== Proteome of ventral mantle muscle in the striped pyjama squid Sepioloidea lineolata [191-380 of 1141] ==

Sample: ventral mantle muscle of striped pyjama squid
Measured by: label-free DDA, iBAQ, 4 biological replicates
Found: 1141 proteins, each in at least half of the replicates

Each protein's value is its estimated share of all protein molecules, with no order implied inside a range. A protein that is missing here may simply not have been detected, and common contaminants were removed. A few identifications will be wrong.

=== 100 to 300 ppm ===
m.10317, Fructose-1,6-bisphosphatase isozyme 2
m.11591, Rab GDP dissociation inhibitor alpha
m.12758, Glycogen debranching enzyme
m.13674, Annexin A7
m.13680, Actin-interacting protein 1
m.15211, Histone H2A.V
m.15277, S-formylglutathione hydrolase
m.15336, Calmodulin
m.15448, Profilin
m.1729, Laminin subunit beta-1
m.17293, Matrix metalloproteinase-19
m.17647, Retinal dehydrogenase 2
m.17689, Argininosuccinate synthase
m.18089
m.18634
m.18855, Flotillin-2
m.18949, Protein disulfide-isomerase
m.19692, Universal stress protein YxiE
m.20475, Moesin
m.20725, Plastin-2
m.20910
m.21015, Calcium-binding mitochondrial carrier protein Aralar1
m.21177, 14-3-3 protein epsilon
m.21217, Mitochondrial 2-oxoglutarate/malate carrier protein
m.2171, Neurexin-1
m.2175, 40S ribosomal protein S18
m.22083, 4-hydroxybutyrate coenzyme A transferase
m.22452, ATP synthase subunit g, mitochondrial
m.23867, Kyphoscoliosis peptidase
m.23922, Dihydrolipoyllysine-residue acetyltransferase component of pyruvate dehydrogenase complex, mitochondrial
m.23985, 60S acidic ribosomal protein P2
m.24073, Ubiquitin-conjugating enzyme E2 L3
m.24287
m.24465, Ras-related protein Rap-1b
m.24846, Mitochondrial-processing peptidase subunit beta
m.24932, Putative aquaporin-10
m.25471, Aquaporin-4
m.25932, Sodium/calcium exchanger 1
m.26100, Inosine-uridine preferring nucleoside hydrolase
m.26205, Ornithine aminotransferase, mitochondrial
m.26248, Protein usf
m.26551, UTP--glucose-1-phosphate uridylyltransferase
m.2711
m.27161, NADP-dependent malic enzyme, mitochondrial
m.27284, Cdc42-interacting protein 4 homolog
m.27463, Peroxiredoxin-6
m.28728, Myosin-2 essential light chain
m.28745, Peptidyl-prolyl cis-trans isomerase
m.29305, Melanotransferrin
m.29866, Putative uncharacterized oxidoreductase YDR541C
m.29884, ATP synthase subunit gamma, mitochondrial
m.31551, Ubiquitin-40S ribosomal protein S27a
m.31717, Protein-L-isoaspartate(D-aspartate) O-methyltransferase
m.31742, Tubulin beta chain
m.3308
m.33882, Alpha-aminoadipic semialdehyde dehydrogenase
m.33999, Calcium-transporting ATPase sarcoplasmic/endoplasmic reticulum type
m.34063, Inter-alpha-trypsin inhibitor heavy chain H5
m.34099
m.34134, Reticulon-4
m.34262, Titin
m.34267, Titin
m.34348
m.34604, Collagen alpha-1(II) chain
m.34847, Glyceraldehyde-3-phosphate dehydrogenase
m.35180, Ras-related protein Rab-10
m.35293, Protein-glutamine gamma-glutamyltransferase K
m.35300, NAD(P) transhydrogenase, mitochondrial
m.35379, Pyruvate dehydrogenase E1 component subunit beta, mitochondrial
m.35566, Collagen alpha-2(IV) chain
m.35569, Major egg antigen
m.36400, Peptidyl-prolyl cis-trans isomerase B
m.36678, Octopine dehydrogenase {ECO:0000312
m.37066, Calpain-9
m.37555, Annexin A4
m.38240, Synaptopodin 2-like protein
m.38648, Serotransferrin
m.38997
m.39770, Guanine nucleotide-binding protein subunit beta
m.40038, Aconitate hydratase, mitochondrial
m.40252, Tubulin alpha-1B chain
m.41329, Titin
m.41599, Barrier-to-autointegration factor
m.42695, Lamin-B1
m.43016, Ribosome maturation protein SBDS
m.43663, Titin
m.43904, LIM and SH3 domain protein Lasp
m.44358, Collagen alpha-1(XI) chain
m.44894, Titin
m.4495
m.45051, Gelsolin-like protein 2
m.45356, Calmodulin-like protein 5
m.46036, Smoothelin-like protein 1
m.46065, Troponin T, skeletal muscle
m.46419, Angiopoietin-related protein 1
m.46885, Titin
m.47396, ADP-ribosylation factor 2
m.4773, Secernin-3
m.47918, Spectrin alpha chain
m.49087, Chitotriosidase-1
m.49884
m.49896, Titin
m.49898, Titin
m.50223
m.50479, Thioredoxin-1
m.50786, Lysosomal aspartic protease
m.51437, Cofilin
m.51869, Ryanodine receptor
m.52629, Superoxide dismutase
m.52902, Collagen alpha-4(VI) chain
m.54400, Superoxide dismutase
m.54944, Titin
m.55902, Laminin subunit gamma-1
m.5619, Glycogen debranching enzyme {ECO:0000250
m.57737
TRINITY_DN24170_c0_g1_i1_frame_4_orf_1
TRINITY_DN61891_c0_g1_i1_frame_2_orf_2
TRINITY_DN61891_c1_g1_i1_frame_4_orf_1

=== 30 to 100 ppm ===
m.10819, Probable pyruvate dehydrogenase E1 component subunit alpha, mitochondrial
m.11547
m.11830, Adenosylhomocysteinase A
m.12583, Matrilin-2
m.13295, Glycerol-3-phosphate dehydrogenase
m.14710, Calmodulin
m.15894
m.16449, Eukaryotic translation initiation factor 5A-1
m.17162, Probable maleylacetoacetate isomerase 2
m.18381
m.19293, Allograft inflammatory factor 1-like
m.19408, Titin
m.20070, Xaa-Pro dipeptidase
m.20085, Cytochrome b-c1 complex subunit 2, mitochondrial
m.20261
m.21104, Elongation factor 1-delta
m.21559, Calpain-B
m.2170
m.21801, RNA-binding protein cabeza
m.22605, Adenylyl cyclase-associated protein 2
m.23960, GTP-binding nuclear protein Ran
m.24897, Cytochrome b-c1 complex subunit 7
m.26606, Translationally-controlled tumor protein homolog
m.27057, Peroxiredoxin 1
m.28160, Inter-alpha-trypsin inhibitor heavy chain H6
m.29354, Ras-related protein Rab-1A
m.29460, Ras-related C3 botulinum toxin substrate 1
m.29763, Glutathione S-transferase A
m.29791, cAMP-dependent protein kinase regulatory subunit
m.30427, 40S ribosomal protein S15a
m.30518, Pantetheinase
m.30523, Calmodulin
m.30758
m.30762
m.31623
m.31969, Dihydrolipoyllysine-residue succinyltransferase component of 2-oxoglutarate dehydrogenase complex, mitochondrial
m.33169, Ras-like GTP-binding protein RHO
m.33214
m.33384, Tubulin polymerization-promoting protein family member 3
m.33671, Phosphate carrier protein, mitochondrial
m.33749, Histone H1.0
m.34335
m.36742, Mannose-6-phosphate isomerase
m.37160, Heterogeneous nuclear ribonucleoprotein U-like protein 1
m.38228, Calcium/calmodulin-dependent protein kinase type II delta chain
m.38495, Collagen alpha-1(I) chain
m.42430, Pterin-4-alpha-carbinolamine dehydratase 2
m.43065, Carbonic anhydrase 2
m.43384, 78 kDa glucose-regulated protein
m.44377, Protein henna
m.45086, Atlastin-2
m.45480, Microtubule-associated protein futsch
m.45555, Flotillin-1
m.46611, Heterogeneous nuclear ribonucleoproteins A2/B1
m.46909, Apolipophorins
m.47078, Universal stress protein in QAH/OAS sulfhydrylase 3'region
m.47266, 70 kDa neurofilament protein
m.47337, Myosin heavy chain, striated muscle
m.48916
m.49885, Twitchin {ECO:0000303
m.49888, Titin
m.50219
m.50320, LIM domain-containing protein 2
m.50544, Bifunctional glutamate/proline--tRNA ligase
m.50709, Sodium/potassium-transporting ATPase subunit alpha
m.55368
m.57639, Basement membrane-specific heparan sulfate proteoglycan core protein
m.60512
m.7473, Putative ATP synthase subunit f, mitochondrial
TRINITY_DN18792_c0_g1_i1_frame_3_orf_3, GMP reductase 2 {ECO:0000255
TRINITY_DN21005_c0_g1_i1_frame_5_orf_2
TRINITY_DN52791_c0_g1_i1_frame_4_orf_1